Vitis vinifera petB (Cytochrome b6)

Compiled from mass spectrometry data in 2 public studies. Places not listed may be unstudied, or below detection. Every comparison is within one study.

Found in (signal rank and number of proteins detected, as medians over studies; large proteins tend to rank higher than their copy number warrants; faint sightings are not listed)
young leaf (Vitis vinifera with Grapevine red blotch virus)	no. 100 of 2400 (1 study)
young leaf	no. 110 of 2400 (1 study)
leaf (Vitis vinifera with Grapevine red blotch virus)	no. 180 of 3000 (1 study)
leaf	no. 180 of 2900 (1 study)
berry mesocarp	no. 720 of 1400 (1 study)
leaf petiole	no. 2500 of 3900 (1 study)
leaf petiole (Vitis vinifera with Grapevine red blotch virus)	no. 2700 of 4000 (1 study)